Title: fpr (Phosphocarrier protein HPr), Yersinia pestis

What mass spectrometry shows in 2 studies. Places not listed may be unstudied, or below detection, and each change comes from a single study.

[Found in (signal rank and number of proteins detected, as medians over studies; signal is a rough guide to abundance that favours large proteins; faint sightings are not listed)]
  cultured cells; #380 of 1600 (1 study)
  flea proventriculus (Yersinia pestis with Xenopsylla cheopis); #840 of 1300 (1 study)

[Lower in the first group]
  Yersinia pestis KIM10+ grown in LB broth at 37 °C to mid-exponential phase; hdfR deletion vs wild type, grown at 37 °C: 1.6x (n=5)